**Sus scrofa MARCKS (Myristoylated alanine rich protein kinase C substrate)**

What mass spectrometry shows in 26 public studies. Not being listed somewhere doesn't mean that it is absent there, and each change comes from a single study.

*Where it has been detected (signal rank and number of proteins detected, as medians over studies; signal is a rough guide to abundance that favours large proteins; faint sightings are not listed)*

endometrium — #220 of 5100 (1 study)
distal colon — #180 of 3200 (1 study)
skeletal muscle — #93 of 780 (1 study)
caudate nucleus — #240 of 5100 (1 study)
cerebral cortex — #250 of 4600 (1 study)
lung — #220 of 2800 (2 studies, 130 to 310)
stomach pylorus — #250 of 3000 (1 study)
stomach fundus — #250 of 2400 (1 study)
cecum — #320 of 3500 (1 study)
ileum — #310 of 3300 (1 study)
glomerulus — #220 of 1400 (1 study)
liver — #450 of 5600 (1 study)
oocytes — #300 of 1700 (1 study)
lung — #480 of 4200 (2 studies, 350 to 620)
jejunum — #470 of 3500 (1 study)
anterior pituitary cells — #680 of 6400 (1 study)
pancreas — #700 of 6500 (2 studies, 500 to 900)
pancreatic ductal organoids — #800 of 8300 (1 study)
heart left ventricle — #480 of 2400 (2 studies, 190 to 760)
proximal colon — #580 of 3500 (1 study)
IPEC-J2 cells — #530 of 2000 (1 study)
longissimus dorsi muscle — #880 of 5100 (1 study)
lung lower lobe — #720 of 3200 (1 study)
breast — #610 of 2200 (1 study)
duodenum — #790 of 3500 (1 study)
granulosa cells — #770 of 3100 (1 study)
airway leukocytes — #730 of 2400 (1 study)
fermented sausage (Sus scrofa with Lactococcus lactis) — #660 of 1900 (1 study)
IPEC-J2 cells (Sus scrofa with Salmonella enterica) — #690 of 2100 (1 study)
lung upper lobe — #870 of 2900 (1 study)
peripheral blood mononuclear cells — #1700 of 2800 (1 study)
skeletal muscle — #1900 of 3000 (1 study)

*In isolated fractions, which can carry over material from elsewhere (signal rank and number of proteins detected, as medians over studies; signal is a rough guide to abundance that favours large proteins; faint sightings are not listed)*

seminal plasma, extracellular vesicles — #430 of 1800 (1 study)

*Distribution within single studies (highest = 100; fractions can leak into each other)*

distal colon 100, proximal colon 79, jejunum 53

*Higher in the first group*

skeletal muscle (tibialis cranialis) of 3.5-month-old pigs | Duchenne muscular dystrophy model (DMD exon 52 deletion) vs wild type | 2.1x (n=3)

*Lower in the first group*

longissimus dorsi muscle of large-body Lijiang pigs | 6 months vs 0 months old, large-body Lijiang pigs | 2x (n=3)
longissimus dorsi muscle of small-body Lijiang pigs | 6 months vs 0 months old, small-body Lijiang pigs | 3.3x (n=3)